## PP_3557 – Methyl-accepting chemotaxis transducer in Pseudomonas putida [Q88H08]

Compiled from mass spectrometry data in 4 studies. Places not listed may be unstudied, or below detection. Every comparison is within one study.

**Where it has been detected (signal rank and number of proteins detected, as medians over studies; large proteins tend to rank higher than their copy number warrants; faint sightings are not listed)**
- cultured cells: no. 1100 of 2100 (3 studies, 950 to 2100)

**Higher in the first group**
- CRISPRi PP_0814+PP_0815+PP_1506 vs control strain, in Pseudomonas putida KT2440 CRISPRi strains engineered for isoprenol production: 3.7-fold (n=3)

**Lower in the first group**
- acetate vs glucose as sole carbon source, in rhamnolipid-producing Pseudomonas putida JAG1 (KT2440 derivative) cells grown in M9 mineral medium: 2.5-fold (n=5)